## FSD1 – Fibronectin type III and SPRY domain containing 1, Chlorocebus sabaeus [A0A0D9RE07]

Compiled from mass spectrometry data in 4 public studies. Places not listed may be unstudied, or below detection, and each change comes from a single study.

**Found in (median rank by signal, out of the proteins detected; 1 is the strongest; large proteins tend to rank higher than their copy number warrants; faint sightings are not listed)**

- Vero E6 cells (Chlorocebus sabaeus with Severe acute respiratory syndrome coronavirus 2); #3400 of 5300 (2 studies, 3000 to 3700)
- Vero E6 cells; #3400 of 5100 (2 studies, 2700 to 4100)
- COS-7 cells; #4500 of 7900 (1 study)